**PC 17:1_20:1**

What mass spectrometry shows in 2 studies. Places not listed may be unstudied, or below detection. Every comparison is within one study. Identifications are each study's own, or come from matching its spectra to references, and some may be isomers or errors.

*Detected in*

• dedifferentiated liposarcoma cells (Homo sapiens)	1 study
• superior frontal grey matter (Homo sapiens)	1 study
• superior frontal white matter (Homo sapiens)	1 study
• superior parietal grey matter (Homo sapiens)	1 study
• superior parietal white matter (Homo sapiens)	1 study